== DHCR7 – 7-dehydrocholesterol reductase in Homo sapiens (entries 1 to 244 of 978) ==

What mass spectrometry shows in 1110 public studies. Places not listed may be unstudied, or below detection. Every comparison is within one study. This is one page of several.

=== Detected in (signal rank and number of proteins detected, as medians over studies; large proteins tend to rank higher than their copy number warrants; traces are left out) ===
• intestinal organoid monolayers (Homo sapiens with microbial community) — rank 130 of 6300 (1 study)
• CuFi-5 cells — rank 180 of 3700 (1 study)
• IMR-90 cells — rank 260 of 7500 (1 study)
• induced hepatocytes — rank 250 of 5900 (1 study)
• prostate cancer cells — rank 280 of 7100 (3 studies, 190 to 680)
• prostate tumor orthograft (Homo sapiens with Mus musculus) — rank 210 of 3000 (1 study)
• ES-2 cells — rank 280 of 4800 (1 study)
• OV231 cells — rank 350 of 7200 (1 study)
• neuroepithelial stem cells — rank 230 of 3200 (1 study)
• CD4+ CAR-T cells — rank 300 of 5100 (1 study)
• Huh-7 Lunet cells — rank 220 of 2700 (1 study)
• NCI-H660 cells — rank 420 of 9500 (1 study)
• pheochromocytoma cells — rank 270 of 3600 (1 study)
• CaOV3 cells — rank 350 of 5000 (1 study)
• LX-2 cells — rank 430 of 7300 (2 studies, 140 to 710)
• iPSC-derived podocytes — rank 290 of 3400 (1 study)
• N/TERT-1 keratinocytes — rank 470 of 6900 (1 study)
• SW1463 cells — rank 540 of 8600 (1 study)
• MNT-1 cells — rank 460 of 5800 (2 studies, 390 to 530)
• endometrial organoids — rank 200 of 1100 (1 study)
• Huh7 cells — rank 520 of 6900 (13 studies, middle half 350 to 800)
• NUGC-4 cells — rank 300 of 2300 (1 study)
• prostate cancer organoids — rank 540 of 7100 (1 study)
• granulosa cells — rank 410 of 4000 (4 studies, 300 to 620)
• gingival epithelial cells — rank 220 of 1100 (1 study)
• WM239A cells — rank 600 of 7200 (1 study)
• CD8+ CAR-T cells — rank 570 of 6400 (1 study)
• MKN45 cells — rank 350 of 2400 (1 study)
• differentiated neural progenitor cells — rank 560 of 5900 (1 study)
• Calu-3 cells — rank 650 of 7400 (2 studies, 440 to 860)
• limbal epithelial stem cells — rank 490 of 4100 (1 study)
• PEO1 cells — rank 620 of 6300 (1 study)
• trophectoderm-like cells — rank 730 of 8600 (1 study)
• patient-derived glioblastoma cells — rank 510 of 4100 (1 study)
• hepatocyte spheroids — rank 450 of 3200 (3 studies, 410 to 740)
• DU145 cells — rank 630 of 6200 (2 studies, 480 to 790)
• cultured adipocytes — rank 630 of 6000 (1 study)
• KURAMOCHI cells — rank 580 of 5100 (1 study)
• glioblastoma stem cells — rank 440 of 2900 (2 studies, 350 to 540)
• LNCaP AI cells — rank 680 of 6700 (1 study)
• intracellular in epithelial cells (Pseudomonas aeruginosa with Homo sapiens) — rank 540 of 4200 (1 study)
• brain organoids (Homo sapiens with Oropouche virus) — rank 610 of 5200 (1 study)
• Caco-2 cells — rank 580 of 4900 (6 studies, 110 to 4300)
• KM12C cells — rank 710 of 6800 (1 study)
• Calu-3 cells (Homo sapiens with Severe acute respiratory syndrome coronavirus 2) — rank 760 of 7400 (4 studies, 65 to 2300)
• skin organoid epidermis — rank 750 of 7100 (1 study)
• keratinocytes — rank 570 of 4100 (6 studies, 300 to 2400)
• primary hepatocytes — rank 630 of 4900 (3 studies, 540 to 820)
• liver spheroids — rank 550 of 3700 (2 studies, 330 to 760)
• low-grade serous ovarian cancer cells — rank 530 of 3400 (1 study)
• iPSC-derived endothelial cells — rank 740 of 6700 (1 study)
• 1411H cells — rank 420 of 2100 (1 study)
• colon organoids — rank 670 of 5400 (2 studies, 400 to 930)
• cholangiocytes — rank 810 of 7500 (1 study)
• IGROV1 cells — rank 690 of 5200 (1 study)
• SCC13 cells — rank 640 of 4400 (1 study)
• LGG275 astrocytoma cells — rank 700 of 5300 (1 study)
• diffuse intrinsic pontine glioma cells — rank 500 of 2600 (1 study)
• hepatic stellate cells — rank 780 of 6400 (1 study)
• EGI-1 cells — rank 740 of 5800 (1 study)
• HepaRG cells — rank 460 of 2200 (3 studies, 430 to 600)
• glioma stem cells — rank 830 of 7000 (3 studies, 170 to 1200)
• hepatocytes — rank 590 of 3500 (7 studies, 530 to 940)
• OV81.2 cells — rank 850 of 7200 (1 study)
• BLM cells — rank 880 of 7700 (1 study)
• iPSC-derived midbrain dopaminergic neurons — rank 830 of 6800 (2 studies, 700 to 960)
• cardiac microtissue — rank 580 of 3300 (1 study)
• HepG2 cells — rank 790 of 6000 (20 studies, middle half 550 to 1100)
• A673 cells — rank 790 of 5900 (2 studies, 580 to 1000)
• QBI-293 cells — rank 860 of 7000 (1 study)
• CHP-212 cells — rank 450 of 1900 (1 study)
• neural stem cells — rank 950 of 8400 (2 studies, 870 to 1000)
• PSN1 cells — rank 980 of 8900 (1 study)
• gastric cancer cell lines — rank 910 of 7500 (1 study)
• telencephalic organoids — rank 810 of 5900 (1 study)
• HGEK-16 gingival keratinocytes — rank 590 of 3100 (1 study)
• PC-3 cells — rank 810 of 5800 (10 studies, middle half 700 to 1500)
• T47D cells — rank 800 of 5600 (5 studies, 560 to 2100)
• MCF7 cells — rank 720 of 4400 (32 studies, middle half 520 to 1000)
• iPSC-derived dopaminergic neurons — rank 1000 of 8800 (1 study)
• MKL-1 cells (Homo sapiens with Merkel cell polyomavirus) — rank 690 of 3900 (1 study)
• pancreatic β-like cell spheroids — rank 530 of 2400 (1 study)
• SK-N-BE(2) cells — rank 900 of 6600 (2 studies, 620 to 1200)
• HEK293A cells — rank 740 of 4400 (1 study)
• SK-MEL-147 cells — rank 1000 of 8000 (1 study)
• cytotrophoblast progenitor cells — rank 600 of 2900 (1 study)
• Huh7 cells (Homo sapiens with Dengue virus) — rank 480 of 1800 (1 study)
• microglia — rank 960 of 7200 (1 study)
• HGEK-16 gingival keratinocytes (Homo sapiens with Aggregatibacter actinomycetemcomitans) — rank 660 of 3300 (1 study)
• SU.86.86 cells — rank 1000 of 7900 (1 study)
• HGEK-16 gingival keratinocytes (Homo sapiens with Aggregatibacter aphrophilus) — rank 680 of 3300 (1 study)
• neural progenitor cells — rank 960 of 6500 (4 studies, 770 to 4000)
• valve interstitial cells — rank 1000 of 7600 (1 study)
• OVCAR-3 cells — rank 1100 of 8700 (2 studies, 720 to 1500)
• Huh7 cells (Homo sapiens with SARS coronavirus) — rank 970 of 6500 (1 study)
• MDA-MB-468 cells — rank 910 of 5600 (5 studies, 640 to 2600)
• TT cells — rank 1100 of 8100 (1 study)
• JHOC-5 cells — rank 1000 of 6900 (2 studies, 840 to 1200)
• intestinal epithelial cell monolayers — rank 920 of 5500 (1 study)
• induced pluripotent stem cells — rank 1100 of 7200 (19 studies, middle half 840 to 1900)
• KM12SM cells — rank 1000 of 6700 (1 study)
• OVSAHO cells — rank 880 of 5000 (1 study)
• HMy2.C1R cells — rank 1100 of 7700 (1 study)
• BT-549 cells — rank 1100 of 7000 (3 studies, 480 to 2600)
• iPSC-derived astrocytes — rank 1000 of 6800 (4 studies, 680 to 2000)
• pluripotent stem cells — rank 960 of 5600 (1 study)
• liver sinusoidal endothelial cells — rank 1100 of 6800 (1 study)
• enteroids — rank 1000 of 6300 (1 study)
• SW620 cells — rank 1100 of 6800 (3 studies, 730 to 2100)
• liver microtissues — rank 480 of 1300 (1 study)
• EBC-1 cells — rank 1100 of 7100 (1 study)
• cardiac fibroblasts — rank 840 of 3900 (1 study)
• cerebral organoids — rank 990 of 5400 (7 studies, 460 to 1900)
• HGEK-16 gingival keratinocytes (Homo sapiens with Aggregatibacter aphrophilus with Aggregatibacter actinomycetemcomitans) — rank 780 of 3300 (1 study)
• liver — rank 930 of 4700 (20 studies, middle half 660 to 1200)
• Caco-2 cells (Homo sapiens with Severe acute respiratory syndrome coronavirus 2) — rank 980 of 5200 (3 studies, 550 to 1100)
• PC-3 and PC-3M cells — rank 700 of 2600 (1 study)
• H460 cells — rank 1100 of 6500 (1 study)
• induced neurons — rank 1000 of 5900 (5 studies, 800 to 3300)
• jejunal enteroids — rank 1200 of 6700 (1 study)
• H441 cells — rank 1200 of 7600 (3 studies, 960 to 1300)
• differentiated neurons — rank 820 of 3200 (1 study)
• MCF10A cells — rank 1100 of 5600 (9 studies, middle half 380 to 1500)
• iPSC-derived neurons — rank 1200 of 6800 (6 studies, 850 to 3400)
• organotypic epidermis — rank 1200 of 6700 (1 study)
• OMM2.3 cells — rank 840 of 3300 (1 study)
• KM12 cells — rank 1100 of 5500 (2 studies, 1000 to 1200)
• tumor pericytes — rank 1100 of 5600 (1 study)
• NCI-H1975 cells — rank 1100 of 5500 (2 studies, 1000 to 1200)
• RD cells — rank 1300 of 7700 (2 studies, 1200 to 1400)
• LS180 cells — rank 1600 of 11000 (1 study)
• KM12L4a cells — rank 1100 of 5600 (1 study)
• Ramos cells — rank 1200 of 6600 (3 studies, 890 to 2500)
• iPSC-derived cardiomyocyte differentiation culture — rank 990 of 4400 (1 study)
• placenta barrier model — rank 1300 of 7000 (1 study)
• iPSC-derived cardiac cells — rank 1200 of 6800 (1 study)
• pancreatic cancer cells — rank 1200 of 6300 (3 studies, 1000 to 2900)
• SK-HEP-1 cells — rank 920 of 3600 (1 study)
• 3D bone model — rank 880 of 3300 (1 study)
• U1 cells (Homo sapiens with Human immunodeficiency virus 1) — rank 1200 of 6400 (1 study)
• AC16 cells — rank 1200 of 6500 (2 studies, 1100 to 1300)
• transplanted colon organoids — rank 1000 of 4700 (1 study)
• LNCaP cells — rank 1100 of 5000 (8 studies, middle half 770 to 1300)
• iPSC-derived cardioids — rank 1000 of 4600 (1 study)
• brain microvascular endothelial cells — rank 1100 of 4900 (5 studies, 650 to 1500)
• COR-L24 cells — rank 1400 of 8500 (1 study)
• T cells — rank 1000 of 4200 (6 studies, 650 to 2600)
• gingival fibroblasts (Homo sapiens with Human alphaherpesvirus 1) — rank 1100 of 5200 (1 study)
• LM3 cells — rank 1100 of 5300 (1 study)
• adrenal gland — rank 1200 of 6300 (3 studies, 630 to 1400)
• HepAD38 cells — rank 1000 of 4400 (1 study)
• BEAS-2B cells — rank 1100 of 5100 (2 studies, 760 to 1500)
• DLD-1 cells — rank 1100 of 4600 (7 studies, 730 to 1800)
• HEK293 Flp-In cells — rank 1500 of 8400 (1 study)
• MCF7-TR cells — rank 890 of 3100 (1 study)
• retinal pigment epithelium — rank 1300 of 7100 (1 study)
• H1944 cells — rank 830 of 2700 (1 study)
• Huh7 cells (Homo sapiens with MERS coronavirus) — rank 1300 of 6900 (1 study)
• OE19 cells — rank 910 of 3200 (1 study)
• epidermis — rank 610 of 1400 (2 studies, 540 to 690)
• 293T cells (Homo sapiens with Severe acute respiratory syndrome coronavirus 2) — rank 1400 of 7600 (1 study)
• LS1034 cells — rank 1400 of 7900 (1 study)
• Jurkat cells — rank 1300 of 6500 (14 studies, middle half 920 to 1500)
• hCMEC/D3 cells — rank 1200 of 5500 (2 studies)
• Mast97 cells — rank 1500 of 8700 (1 study)
• imBMEP-A cells — rank 980 of 3500 (1 study)
• nasal epithelium ALI culture (Homo sapiens with Severe acute respiratory syndrome coronavirus 2) — rank 1100 of 4300 (1 study)
• stratum corneum — rank 990 of 3500 (1 study)
• glioblastoma cells — rank 1300 of 6400 (5 studies, 1200 to 1600)
• Panc-1 cells — rank 1400 of 6600 (5 studies, 900 to 1600)
• HT-1080 cells — rank 1200 of 5000 (5 studies, 430 to 1300)
• embryonic stem cells — rank 1400 of 7100 (6 studies, 540 to 3300)
• Huh7 cells (Homo sapiens with Poliovirus) — rank 720 of 1800 (1 study)
• thoracic aorta — rank 1400 of 6800 (1 study)
• pericytes — rank 1400 of 6500 (1 study)
• CD4+ T cells — rank 1500 of 7700 (2 studies, 210 to 2800)
• K562 cells — rank 1400 of 6900 (17 studies, middle half 1200 to 2000)
• NT2-D1 cells — rank 1200 of 4800 (1 study)
• cortical neurons — rank 800 of 2200 (1 study)
• iPSC-derived cortical neurons — rank 1300 of 5500 (2 studies, 780 to 1800)
• HPAF-II cells — rank 1100 of 3800 (2 studies, 840 to 1300)
• SW480 cells — rank 1400 of 6700 (8 studies, middle half 680 to 1500)
• iPSC-derived neural cells — rank 1600 of 8300 (1 study)
• MDA-MB-435 cells — rank 780 of 2000 (1 study)
• colon goblet cells — rank 1400 of 6800 (1 study)
• Huh7 cells (Homo sapiens with Zika virus) — rank 740 of 1800 (1 study)
• olfactory neuroepithelial cells — rank 940 of 2900 (1 study)
• LUHMES cells — rank 1200 of 4700 (2 studies, 960 to 1400)
• liver metastasis — rank 1500 of 7000 (1 study)
• hESC-derived organoids — rank 1500 of 7200 (1 study)
• SK-N-BE(2) cells (Homo sapiens with Human alphaherpesvirus 3) — rank 1300 of 5600 (1 study)
• HL-60 cells — rank 1300 of 5400 (3 studies, 1100 to 1700)
• MOLM-13 cells — rank 1600 of 7600 (2 studies, 1500 to 1600)
• umbilical vein endothelial cells — rank 1300 of 5400 (5 studies, 870 to 2500)
• BPH1 cells — rank 710 of 1600 (1 study)
• SUIT-2.028 cells — rank 750 of 1700 (1 study)
• pancreatic cancer cell lines — rank 1100 of 3500 (1 study)
• HT-29 cells — rank 1500 of 7100 (6 studies, 190 to 2000)
• KG-1a cells — rank 1400 of 6000 (1 study)
• iPSC-derived astrocytes (Homo sapiens with JC polyomavirus) — rank 1600 of 7600 (1 study)
• melanoma — rank 1600 of 7300 (3 studies, 1000 to 1800)
• HEK293 cells — rank 1400 of 6000 (44 studies, middle half 1100 to 2000)
• trophoblast stem cells — rank 1300 of 5200 (2 studies, 590 to 2100)
• MEG-01 cells — rank 1600 of 7300 (2 studies, 900 to 2200)
• CHME3 cells — rank 1100 of 3800 (1 study)
• Panc 10.05 cells — rank 1400 of 5500 (1 study)
• GAMG cells — rank 1500 of 7000 (2 studies, 1500 to 1600)
• GSC456 glioblastoma stem cells — rank 1500 of 7000 (1 study)
• nasal epithelium ALI culture — rank 1200 of 4300 (1 study)
• Huh7 cells (Homo sapiens with Severe acute respiratory syndrome coronavirus 2) — rank 1400 of 5900 (2 studies, 430 to 2400)
• OKF6/TERT1 cells — rank 1200 of 4100 (1 study)
• BT-474 cells — rank 1500 of 6100 (3 studies, 1400 to 2900)
• embryo — rank 650 of 1200 (1 study)
• NCI-H23 cells — rank 1500 of 6100 (2 studies, 930 to 2000)
• GP2d cells — rank 1500 of 6200 (1 study)
• KYSE-270 cells — rank 1700 of 8300 (1 study)
• amniotic fluid cells — rank 990 of 2700 (1 study)
• iPSC-derived skeletal muscle cells — rank 660 of 1200 (1 study)
• OPM-2 cells — rank 1700 of 8100 (1 study)
• Flp-In T-REx 293 cells — rank 1800 of 8300 (1 study)
• T24 cells — rank 1500 of 6400 (2 studies, 1300 to 1800)
• cultured cancer cells — rank 1800 of 8300 (1 study)
• adipocytes — rank 1200 of 3700 (2 studies, 1100 to 1300)
• coronary artery smooth muscle cells — rank 1200 of 3600 (2 studies, 1100 to 1300)
• LS174T cells — rank 1300 of 4700 (2 studies, 720 to 2000)
• myotubes — rank 990 of 2500 (1 study)
• head and neck squamous cell carcinoma tumor — rank 1900 of 9200 (1 study)
• U251 cells — rank 1500 of 5400 (3 studies, 280 to 2400)
• colorectal cancer organoids — rank 1600 of 6200 (3 studies, 1400 to 1800)
• hepatic progenitor cells — rank 1200 of 3400 (1 study)
• HEL cells — rank 1500 of 5500 (1 study)
• NB1 cells — rank 1800 of 8300 (2 studies, 1300 to 2400)
• NIH:OVCAR-3 cells — rank 1400 of 4900 (1 study)
• ABC-1 cells — rank 1200 of 3300 (1 study)
• MIA PaCa-2 cells — rank 1500 of 5600 (10 studies, middle half 1200 to 2700)
• neuroblastoma cells — rank 1300 of 3800 (1 study)
• bladder cancer cell lines — rank 1400 of 4900 (1 study)
• ME-1 cells — rank 1600 of 5800 (1 study)
• iPSC-derived cardiomyocytes — rank 1600 of 6000 (5 studies, 1500 to 2400)
• cervical squamous cell carcinoma cells — rank 1600 of 6300 (1 study)
• Ishikawa cells — rank 1500 of 5400 (2 studies, 1200 to 1800)
• metastatic pancreatic ductal adenocarcinoma tumor — rank 1700 of 7000 (1 study)
• HEK293T cells — rank 1500 of 5600 (38 studies, middle half 1200 to 2200)
• Capan-2 cells — rank 1200 of 3600 (2 studies, 1100 to 1400)